== Protein content of partially decellularized adult zebrafish heart ventricles ==

Adult zebrafish ventricles were pooled and treated with SDS for only part of a decellularization protocol, which strips cells to leave the extracellular matrix behind. This intermediate stage shows what remains when the removal of cellular material is incomplete.

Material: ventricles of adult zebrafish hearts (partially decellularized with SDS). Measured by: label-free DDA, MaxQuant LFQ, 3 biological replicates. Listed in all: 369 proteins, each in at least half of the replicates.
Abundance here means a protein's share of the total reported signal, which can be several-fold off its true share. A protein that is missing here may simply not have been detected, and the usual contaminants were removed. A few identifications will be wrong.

1. Myosin heavy chain 7-like (vmhcl): 29%
2. Titin a (ttna): 11%
3. Titin, tandem duplicate 1 (ttnb): 8.3%
4. Actin, alpha, cardiac muscle 1a (actc1a): 6.4%
5. Myoglobin (mb): 3.1%
6. ATP synthase subunit beta (atp5b): 2.4%
7. ATP synthase subunit alpha (atp5a1): 1.5%
8. Collagen, type VI, alpha 3 (col6a3): 1.3%
9. Ventricular myosin heavy chain (vmhc): 1.3%
10. Cardiac myosin light chain-1 (cmlc1): 1.2%
11. Desm protein (desma): 1.1%
12. Solute carrier family 25 (mitochondrial carrier (slc25a5): 1%
13. Actinin, alpha 2b (actn2b): 0.84%
14. Myosin-binding protein C, cardiac (mybpc3): 0.73%
15. Procollagen type I alpha 2 chain (col1a2): 0.72%
16. Spectrin alpha, non-erythrocytic 1 (spna2): 0.72%
17. Tropomyosin 4a (tpm4a): 0.71%
18. Collagen, type VI, alpha 1 (col6a1): 0.7%
19. Myosin light chain 2 Mlc2a (myl7): 0.68%
20. Hemoglobin subunit beta-2 (ba2): 0.66%
21. Aconitate hydratase, mitochondrial (aco2): 0.62%
22. Collagen, type VI, alpha 2 (col6a2): 0.57%
23. Malate dehydrogenase (mdh2): 0.56%
24. Vdac2 protein (vdac2): 0.55%
25. Spectrin beta chain (sptb): 0.54%
26. Collagen, type VI, alpha 4a (col6a6): 0.54%
27. Sodium/potassium-transporting ATPase subunit alpha (atp1a1a.1): 0.47%
28. Histone H4 (zgc:153409): 0.42%
29. ATP synthase membrane subunit eb (atp5ib): 0.4%
30. Myomesin 1b (A0A0R4IGQ8): 0.4%
31. Isocitrate dehydrogenase (idh2): 0.39%
32. Aspartate aminotransferase, mitochondrial (got2a): 0.39%
33. Filamin C, gamma a (actin-binding protein 280) (flnca): 0.36%
34. Periostin, osteoblast-specific factor a (postna): 0.36%
35. AHNAK nucleoprotein (ahnak): 0.35%
36. Creatine kinase, mitochondrial 2 (Sarcomeric) (ckmt2b): 0.35%
37. Calcium-transporting ATPase (atp2a2a): 0.34%
38. Fibrinogen beta chain (fgb): 0.32%
39. Heparan sulfate proteoglycan 2 (hspg2): 0.31%
40. von Willebrand factor (vwf): 0.3%
41. Nicotinamide nucleotide transhydrogenase (nnt): 0.29%
42. Histone H2B (si:dkey-261m9.6): 0.28%
43. Voltage-dependent anion channel 3 (vdac3): 0.28%
44. Fructose-bisphosphate aldolase (aldoaa): 0.27%
45. Fibronectin 1b (fn1b): 0.27%
46. Novel alpha-globin (hbaa1): 0.26%
47. Fgg protein (fgg): 0.25%
48. Acyl-Coenzyme A dehydrogenase, very long chain (acadvl): 0.25%
49. Glyceraldehyde-3-phosphate dehydrogenase (gapdh): 0.24%
50. Alpha-1,4 glucan phosphorylase (pygmb): 0.23%
51. Annexin (anxa6): 0.22%
52. Phosphoglycerate kinase (pgk1): 0.22%
53. Hexokinase 1 (hk1): 0.2%
54. Long-chain-fatty-acid--CoA ligase (acsl1b): 0.2%
55. LOC402880 protein (LOC402880): 0.19%
56. Plectin b (plecb): 0.19%
57. Novel protein similar to zebrafish hemoglobin alpha-adult 1 (Hbaa1) (OTTDARP00000002008): 0.18%
58. Actin, cytoplasmic 1 (actba): 0.17%
59. Hadha protein (hadhaa): 0.17%
60. Myosin, heavy chain 6, cardiac muscle, alpha (myh6): 0.17%
61. Non-selective voltage-gated ion channel VDAC3 (zgc:56235): 0.17%
62. Fibrinogen alpha chain (fga): 0.16%
63. Spectrin beta chain (A0A0G2L1F5): 0.16%
64. Creatine kinase, mitochondrial 2a (sarcomeric) (A0A2R9YJH5): 0.16%
65. Histone H2A.V (h2az2a): 0.15%
66. Creatine kinase, muscle a (ckma): 0.15%
67. L-lactate dehydrogenase B-A chain (ldhba): 0.15%
68. Pyruvate dehydrogenase (Lipoamide) beta (pdhb): 0.14%
69. Glutamate dehydrogenase 1b (glud1b): 0.14%
70. Inter-alpha-trypsin inhibitor heavy chain 2 (itih2): 0.14%
71. Ubiquinol-cytochrome c reductase core protein 2b (uqcrc2b): 0.14%
72. Si:ch211-239j9.2 protein (cox6c): 0.14%
73. Nicotinamide nucleotide transhydrogenase 2 (si:ch1073-139a18.1): 0.14%
74. Cytochrome c oxidase subunit Vb 2 (cox5b2): 0.14%
75. Desmoplakin-B (dspb): 0.13%
76. Solute carrier family 25 (aspartate/glutamate carrier), member 12 (slc25a12): 0.13%
77. Periostin (postnb): 0.13%
78. Oxoglutarate (alpha-ketoglutarate) dehydrogenase a (lipoamide) (ogdha): 0.13%
79. Hydroxyacyl-Coenzyme A dehydrogenase/3-ketoacyl-Coenzyme A thiolase/enoyl-Coenzyme A hydratase (Trifunctional protein), beta subunit (hadhb): 0.13%
80. Carnitine palmitoyltransferase 1Ab (liver) (si:ch211-236l14.3): 0.12%
81. ATP synthase subunit d, mitochondrial (atp5h): 0.12%
82. Hydroxyacyl-CoA dehydrogenase trifunctional multienzyme complex subunit alpha b (hadhab): 0.12%
83. Enolase 1a, (alpha) (eno1a): 0.12%
84. ATP synthase oligomycin sensitivity conferral protein (atp5o): 0.12%
85. ATP synthase, H+-transporting, mitochondrial F0 complex, subunit g (atp5l): 0.11%
86. Keratin, type II cytoskeletal 8 (krt8): 0.11%
87. Ubiquitin B (ubb): 0.11%
88. Slc8a1a protein (slc8a1a): 0.11%
89. Collagen, type IV, alpha 2 (col4a2): 0.11%
90. Laminin subunit gamma-1 (lamc1): 0.11%
91. Electron transfer flavoprotein subunit alpha (etfa): 0.1%
92. Citrate synthase, mitochondrial (cs): 0.1%
93. Col1a1 protein (col1a1a): 0.1%
94. MICOS complex subunit MIC60 (immt): 0.1%
95. Apolipoprotein A-Ib (apoa1b): 0.1%
96. Aspartate aminotransferase (got2b): 0.098%
97. Cardiac troponin T (tnnt2a): 0.097%
98. Myosin, heavy chain b (myhb): 0.096%
99. Sarcalumenin (srl): 0.095%
100. ATP synthase-coupling factor 6, mitochondrial (atp5j): 0.095%
101. Pyruvate kinase (pkma): 0.093%
102. Sorbin and SH3 domain-containing 2a (sorbs2a): 0.092%
103. Enolase 1, (Alpha) (eno3): 0.09%
104. Popeye domain-containing protein 1 (popdc1): 0.09%
105. Talin 2a (tln2a): 0.083%
106. Actin, alpha, cardiac muscle 1a (zgc:86725): 0.082%
107. Ankyrin 3b (ank3b): 0.08%
108. Cytochrome c oxidase subunit Vab (cox5ab): 0.079%
109. ARVCF, delta catenin family member b (arvcfb): 0.079%
110. Malate dehydrogenase (mdh1aa): 0.079%
111. Ubiquinol-cytochrome c reductase, complex III subunit X (uqcr10): 0.078%
112. ATP synthase, H+ transporting, mitochondrial F0 complex, subunit b, isoform 1 (atp5f1): 0.078%
113. Apolipoprotein A-II (apoa2): 0.076%
114. Succinate--CoA ligase (sucla2): 0.076%
115. Aspartate aminotransferase (got1): 0.076%
116. INO80 complex subunit D-B (ndufs1): 0.076%
117. Heat shock protein, alpha-crystallin-related, 1 (hspb1): 0.076%
118. Acetyl-CoA acetyltransferase, mitochondrial (acat1): 0.075%
119. Acetyltransferase component of pyruvate dehydrogenase complex (dlat): 0.075%
120. decr1: 0.073%
121. Troponin I type 1b (skeletal, slow) (tnni1b): 0.073%
122. Vdac1 protein (vdac1): 0.073%
123. Acetyl-CoA acyltransferase 2 (acaa2): 0.072%
124. Aldh2b protein (aldh2.2): 0.072%
125. Propionyl-CoA carboxylase alpha chain, mitochondrial (pcca): 0.071%
126. EMILIN-1-A (emilin1a): 0.07%
127. Apolipoprotein Bb, tandem duplicate 1 (apobb.1): 0.07%
128. Calcium-transporting ATPase (si:dkey-28b4.8): 0.07%
129. Heat shock cognate 71 kDa protein (hspa8): 0.069%
130. Elongation factor 1-alpha (eef1a): 0.069%
131. Zgc:153887 protein (zgc:153887): 0.068%
132. Novel protein similar to vertebrate pentaxin-related (CH211-232P17.2-001): 0.068%
133. Solute carrier family 25 (mitochondrial carrier (slc25a3b): 0.065%
134. Cytochrome b-c1 complex subunit Rieske, mitochondrial (uqcrfs1): 0.063%
135. Collagen, type I, alpha 3 (col1a1b): 0.061%
136. Apoptosis-inducing factor, mitochondrion-associated 1 (aifm1): 0.061%
137. Paralemmin-1 (palm1b): 0.06%
138. Fructose-bisphosphate aldolase (aldoab): 0.059%
139. Add3a protein (add3a): 0.058%
140. Propionyl-CoA carboxylase subunit beta (pccb): 0.058%
141. Obscurin, cytoskeletal calmodulin and titin-interacting RhoGEF b (A0A140LGX4): 0.058%
142. Fatty acid-binding protein 3, muscle and heart (fabp3): 0.057%
143. Ubiquinol-cytochrome c reductase core protein I (uqcrc1): 0.057%
144. Tubulin alpha chain (tuba8l4): 0.056%
145. Pyruvate dehydrogenase E1 component subunit alpha (pdha1a): 0.055%
146. Cytochrome c (cyc): 0.055%
147. Aldehyde dehydrogenase 6 family, member A1 (aldh6a1): 0.055%
148. ATP-dependent 6-phosphofructokinase (pfkmb): 0.055%
149. Elastin b (elnb): 0.055%, detected in 2 of 3
150. Extended synaptotagmin-like protein 1b (esyt1b): 0.054%
151. Uncharacterized protein (dlst): 0.053%
152. Popeye domain-containing 2 (popdc2): 0.052%
153. Sorbin and SH3 domain-containing 1 (A0A0R4IP30): 0.051%
154. Peptidyl-prolyl cis-trans isomerase (ppiab): 0.051%
155. Utrophin (A0A0H2UKN4): 0.051%
156. LIM domain binding 3a (ldb3a): 0.05%
157. L-lactate dehydrogenase A chain (ldha): 0.049%
158. Plectin a (pleca): 0.049%
159. Annexin (anxa2a): 0.049%
160. Ubiquinol-cytochrome c reductase core protein 2a (uqcrc2a): 0.047%
161. Cytochrome c oxidase subunit 7A1, mitochondrial (cox7a1): 0.046%
162. A0A2R8Q8V8: 0.046%
163. Elastin microfibril interfacer 1b (emilin1b): 0.046%
164. 14-3-3 protein beta/alpha-A (ywhaba): 0.046%
165. Tubulin beta chain (tubb4b): 0.045%
166. Sodium/potassium-transporting ATPase subunit alpha (atp1a3b): 0.045%
167. Serotransferrin (tfa): 0.045%
168. Moesin a (msna): 0.045%
169. Prohibitin (phb): 0.045%
170. Hsd17b10 protein (hsd17b10): 0.044%
171. Annexin (anxa11b): 0.044%
172. Catenin beta-1 (ctnnb1): 0.043%
173. Phosphoglycerate mutase (pgam2): 0.043%
174. Ceruloplasmin (cp): 0.042%
175. Myomesin 2a (CR847973.1): 0.042%
176. Hydroxyacyl-CoA dehydrogenase (hadh): 0.042%
177. Prdx3 protein (prdx3): 0.041%
178. Immunoglobulin heavy variable 1-4 (ighv1-4): 0.04%
179. Dihydrolipoyl dehydrogenase (dldh): 0.04%
180. Ryanodine receptor 2b (cardiac) (ryr2b): 0.04%
181. Caveolae-associated protein 1b (ptrfb): 0.04%
182. Cysteine-rich protein 2-like (crip2l): 0.039%
183. Glutathione S-transferase kappa (gstk1): 0.039%
184. Mitochondrial carrier homolog 2 (mtch2): 0.038%
185. Zgc:92231 (cavin2b): 0.038%
186. Catenin alpha-1 (ctnna1): 0.038%
187. Triosephosphate isomerase B (tpi1b): 0.038%
188. Heat shock 60 protein 1 (hspd1): 0.038%
189. Helicase (DNA) B (helb): 0.037%
190. Transmembrane protein 256 (tmem256): 0.037%
191. Electron transfer flavoprotein subunit beta (etfb): 0.037%
192. Obscurin, cytoskeletal calmodulin and titin-interacting RhoGEF b (A0A140LFP0): 0.036%
193. Cadherin-2 (cdh2): 0.036%
194. Dci protein (eci1): 0.036%
195. LOC402883 protein (LOC402883): 0.036%
196. Talin 1 (tln1): 0.036%
197. Hemoglobin subunit beta-1 (ba1): 0.035%
198. Obscurin, cytoskeletal calmodulin and titin-interacting RhoGEF b (obscnb): 0.035%
199. Cysteine and glycine-rich protein 3 (cardiac LIM protein) (csrp3): 0.035%
200. Integrin beta (itgb1b): 0.035%
201. Gicerin (mcamb): 0.034%
202. Adenylate kinase isoenzyme 1 (ak1): 0.034%
203. Sodium/potassium-transporting ATPase subunit beta (atp1b1a): 0.034%
204. Laminin, alpha 4 (lama4): 0.034%
205. Calpastatin (cast): 0.033%
206. Transglutaminase 1 like 1 (A0A2R8QKL9): 0.033%
207. Myozenin 2b (myoz2b): 0.033%
208. Major vault protein (mvp): 0.033%
209. Heat shock protein 9 (hspa9): 0.033%
210. Enoyl-CoA delta isomerase 2 (eci2): 0.032%
211. ATP-dependent 6-phosphofructokinase (pfkpb): 0.032%
212. Collagen type V alpha-1 (col5a1): 0.032%
213. Four and a half LIM domains protein 1 (fhl1a): 0.031%
214. Succinate dehydrogenase [ubiquinone] flavoprotein subunit, mitochondrial (sdha): 0.031%
215. Myosin light chain kinase b (mylkb): 0.031%
216. Mitochondrial 2-oxoglutarate/malate carrier protein (slc25a11): 0.03%
217. Solute carrier family 2 (facilitated glucose transporter), member 1b (slc2a1b): 0.03%
218. Branched-chain-amino-acid aminotransferase (bcat2): 0.03%
219. NDRG family member 4 (ndrg4): 0.03%
220. Peroxiredoxin 2 (prdx2): 0.03%
221. Cytochrome c oxidase subunit (cox6b1): 0.03%
222. Cytochrome c oxidase subunit 7A2-like, mitochondrial (cox7a2l): 0.03%
223. ATP synthase subunit gamma (atp5c1): 0.029%
224. 3-hydroxyisobutyrate dehydrogenase (hibadhb): 0.029%
225. Cyc1 protein (cyc1): 0.029%
226. Troponin I4a (A0A0R4IGX4): 0.029%
227. Zgc:92880 protein (zgc:92880): 0.028%
228. Succinate dehydrogenase [ubiquinone] iron-sulfur subunit, mitochondrial (sdhb): 0.028%
229. adducin 1 (Alpha) (add1): 0.027%
230. Annexin (anxa11a): 0.027%
231. Isovaleryl Coenzyme A dehydrogenase (ivd): 0.027%
232. Acyl-Coenzyme A dehydrogenase, C-4 to C-12 straight chain (acadm): 0.027%
233. NADH-ubiquinone oxidoreductase chain 1 (mt-nd1): 0.027%
234. Hydroxysteroid dehydrogenase-like protein 2 (hsdl2): 0.027%
235. Electron transfer flavoprotein dehydrogenase (etfdh): 0.027%
236. Echs1 protein (echs1): 0.026%
237. Coiled-coil domain-containing 141 (ccdc141): 0.026%
238. NADH dehydrogenase (Ubiquinone) Fe-S protein 3, (NADH-coenzyme Q reductase) (ndufs3): 0.026%
239. NADH dehydrogenase [ubiquinone] 1 alpha subcomplex subunit 10, mitochondrial (ndufa10): 0.026%
240. Cytochrome c oxidase subunit (cox6b2): 0.026%
241. Complement component c3a, duplicate 1 (c3a.1): 0.025%
242. Laminin, beta 1b (lamb1b): 0.025%
243. Actin-binding LIM protein 1b (ablim1b): 0.025%
244. Four and a half LIM domains 2a (fhl2a): 0.025%
245. Methylmalonyl CoA mutase (mut): 0.025%
246. Amylo-alpha-1, 6-glucosidase, 4-alpha-glucanotransferase a (agla): 0.024%
247. Isocitrate dehydrogenase (idh3a): 0.024%
248. Fumarate hydratase, mitochondrial (fh): 0.024%
249. Carnitine O-acetyltransferase (zgc:154046): 0.024%
250. Histone H3.3 (h3f3a/zgc:113984): 0.024%
251. Vinculin b (vclb): 0.023%
252. Microsomal glutathione S-transferase 3a (mgst3): 0.023%
253. NADH-ubiquinone oxidoreductase chain 5 (mt-nd5): 0.023%
254. LOC792190 protein (mccc1): 0.023%
255. Phosphoglycerate mutase (pgam1a): 0.022%
256. Myosin, heavy chain 9b, non-muscle (myh9b): 0.022%
257. Plakophilin 3b (LOC100330353): 0.022%
258. Alkaline phosphatase (alpl): 0.022%
259. MICOS complex subunit MIC13 (micos13): 0.021%
260. Calmodulin (calm1a): 0.021%
261. Fibrillin 2 (fbn2b): 0.021%
262. Laminin, beta 2 (laminin S) (lamb2): 0.021%
263. Uncharacterized protein (zgc:194878): 0.02%
264. 2-oxoisovalerate dehydrogenase subunit alpha (bckdha): 0.02%
265. LIM domain 7a (lmo7a): 0.02%
266. Tyrosine 3-monooxygenase/tryptophan 5-monooxygenase activation protein, epsilon polypeptide 1 (ywhae1): 0.02%
267. Glyceraldehyde-3-phosphate dehydrogenase 2 (gapdh-2): 0.02%
268. Coagulation factor VIII, procoagulant component (A0A0R4IBQ7): 0.02%
269. Prohibitin 2 (phb2a): 0.02%
270. Protein-glutamine gamma-glutamyltransferase (tgm2b): 0.02%
271. Monocarboxylate transporter 4b (slc16a3): 0.02%
272. Collagen, type I, alpha 3 (col1a1b): 0.02%
273. LIM domain-binding 3b (A0A0R4IWD0): 0.019%
274. Ubiquinol-cytochrome c reductase, complex III subunit VII (uqcrq): 0.019%
275. Methylcrotonoyl-Coenzyme A carboxylase 2 (Beta) (mccc2): 0.018%
276. Leucine-rich repeat-containing 15 (lrrc15): 0.018%
277. Lysosome membrane protein 2 isoform X1 (A0A2R8Q7M1): 0.018%
278. Ndufa9 protein (ndufa9a): 0.018%
279. Malate dehydrogenase (mdh1ab): 0.018%
280. Inter-alpha-trypsin inhibitor heavy chain H3 (itih3a.1): 0.018%
281. Rab GDP dissociation inhibitor (gdi2): 0.018%
282. V-ral simian leukemia viral oncogene homolog Ba (ras-related) (ralba): 0.018%
283. PDZ and LIM domain 5b (pdlim5b): 0.018%
284. Cofilin 1 (cfl1): 0.017%, detected in 2 of 3
285. Succinate--CoA ligase (suclg1): 0.017%
286. Atrial natriuretic factor (nppa): 0.016%
287. Heat shock cognate 70 (hsc70): 0.016%
288. Small ribosomal subunit protein uS2 (rpsa): 0.016%
289. Elongation factor Tu (tufm): 0.016%
290. Nucleoside diphosphate kinase (nme2b.2): 0.016%
291. Zgc:153629 protein (krt94): 0.016%
292. Eukaryotic translation elongation factor 2b (eef2l2): 0.016%
293. Dynein cytoplasmic 1 heavy chain 1 (dync1h1): 0.015%
294. Vitellogenin 1 (vtg1): 0.015%
295. Glycogenin 1 (gyg1a): 0.015%
296. NADH:ubiquinone oxidoreductase core subunit S2 (ndufs2): 0.014%
297. Phosphoglucomutase 1 (pgm1): 0.014%
298. Delta-1-pyrroline-5-carboxylate dehydrogenase, mitochondrial (aldh4a1): 0.014%
299. Filamin C, gamma b (actin-binding protein 280) (flncb): 0.014%
300. Cytochrome c oxidase subunit 2 (mt-co2): 0.014%
301. Epiplakin 1 (eppk1): 0.014%
302. Glucose-6-phosphate isomerase (gpia): 0.014%
303. Annexin (anxa4): 0.013%
304. Sideroflexin (sfxn3): 0.013%
305. Nidogen 1a (nid1a): 0.013%
306. Isocitrate dehydrogenase (idh3b): 0.013%
307. LOC553451 protein (sptbn1): 0.013%
308. Heat shock protein HSP 90-alpha 1 (hsp90a.1): 0.013%, detected in 2 of 3
309. UTP--glucose-1-phosphate uridylyltransferase (ugp2a): 0.013%
310. Malic enzyme (me3): 0.013%
311. Zgc:110137 protein (c1qbp): 0.013%
312. Utrophin (A0A2R8QPD1): 0.013%
313. NADH:ubiquinone oxidoreductase subunit B4 (gb:co360592): 0.013%
314. Sorting and assembly machinery component 50 homolog B (samm50b): 0.012%
315. Si:xx-by187g17.5 protein (si:ch211-5k11.6): 0.012%
316. Acyl-CoA dehydrogenase short chain (acads): 0.012%
317. Cox5aa protein (cox5aa): 0.012%
318. NADH dehydrogenase [ubiquinone] flavoprotein 1, mitochondrial (ndufv1): 0.011%
319. Fatty acid-binding protein 11a (fabp11a): 0.011%, detected in 2 of 3
320. si:ch211-212c13.10: 0.011%, detected in 2 of 3
321. Malic enzyme (me2): 0.011%
322. Clathrin heavy chain (cltcb): 0.011%
323. NADH-cytochrome b5 reductase (cyb5r1): 0.01%
324. Keratin, type I cytoskeletal 18 (krt18): 0.01%
325. Serpin peptidase inhibitor, clade B (ovalbumin), member 14 (serpinb1l4): 0.01%
326. Multimerin 2a (mmrn2a): 0.0097%
327. Core histone macro-H2A (h2afy2): 0.0096%, detected in 2 of 3
328. Small ribosomal subunit protein eS8 (rps8): 0.0095%, detected in 2 of 3
329. Transitional endoplasmic reticulum ATPase (vcp): 0.0092%
330. Tensin 1b (tns1b): 0.0092%
331. Glucose-6-phosphate isomerase (gpib): 0.0092%
332. Im:7141484 protein (acad9): 0.0091%
333. Collagen, type V, alpha 2a (si:ch211-198b21.5): 0.009%, detected in 2 of 3
334. Synemin, intermediate filament protein (synm): 0.0089%
335. Paralemmin 2 (palm2): 0.0087%
336. NADH dehydrogenase (Ubiquinone) Fe-S protein 8, (NADH-coenzyme Q reductase) (ndufs8a): 0.0086%, detected in 2 of 3
337. Periaxin (A0A2R8QI77): 0.0086%
338. Large ribosomal subunit protein uL10 (rplp0): 0.0085%
339. Ribosomal protein S9 (rps9): 0.0084%, detected in 2 of 3
340. NADH dehydrogenase [ubiquinone] 1 alpha subcomplex subunit 13 (ndufa13): 0.0083%
341. Khdrbs1 protein (khdrbs1a): 0.0082%
342. Serine/threonine-protein phosphatase (ppp1cb): 0.0081%
343. Pyruvate kinase (pkmb): 0.0081%
344. Dehydrogenase/reductase (SDR family) member 4 (dhrs2): 0.0081%
345. Carnitine O-palmitoyltransferase 2, mitochondrial (cpt2): 0.0078%
346. Heat shock protein family, member 7 (cardiovascular) (hspb7): 0.0076%
347. Laminin alpha 5 (lama5): 0.007%
348. Heterogeneous nuclear ribonucleoprotein D-like (hnrpdl): 0.0068%
349. Ankyrin 2b, neuronal (ank2b): 0.0068%
350. Ndufb9 protein (ndufb9): 0.0068%
351. Histone H1 (histh1l1): 0.0067%, detected in 2 of 3
352. FUN14 domain-containing protein 2 (fundc2): 0.0067%, detected in 2 of 3
353. ATP synthase F1 subunit epsilon (atp5e): 0.0066%, detected in 2 of 3
354. Novel protein similar to vertebrate dermatopontin (DPT) (dpt): 0.0064%
355. Leucine rich repeat containing 17 (lrrc17): 0.0063%
356. Synaptopodin 2-like b (synpo2lb): 0.0063%
357. Nexn protein (nexn): 0.0062%
358. Myosin light chain kinase 2 (mylk2): 0.0058%
359. HERV-H LTR-associating 2a, tandem duplicate 1 (hhla2a.1): 0.0055%, detected in 2 of 3
360. Capping actin protein of muscle Z-line subunit beta (capzb): 0.0054%, detected in 2 of 3
361. Nidogen 1b (A0A140LFY0): 0.005%
362. Nascent polypeptide-associated complex subunit alpha (naca): 0.0048%, detected in 2 of 3
363. NADH-ubiquinone oxidoreductase chain 2 (mt-nd2): 0.0047%, detected in 2 of 3
364. Integrin-linked kinase (ilk): 0.0041%, detected in 2 of 3
365. Gelsolin a (gsna): 0.0038%, detected in 2 of 3
366. Obscurin, cytoskeletal calmodulin and titin-interacting RhoGEF b (A0A140LFP6): 0.0032%, detected in 2 of 3
367. Peptidyl-prolyl cis-trans isomerase (ppib): 0.0032%, detected in 2 of 3
368. Glutamate dehydrogenase 1a (glud1a): 0.003%
369. T-complex protein 1 subunit delta (cct4): 0.0027%

Cellular material is far from gone: myosin heavy chains, titin and cardiac actin still dominate, with mitochondrial ATP synthase subunits not far behind. Matrix components such as the collagen VI chains, collagen I, periostin, perlecan (hspg2), fibronectin and von Willebrand factor already rank among the more abundant proteins, along with the blood-clotting fibrinogens.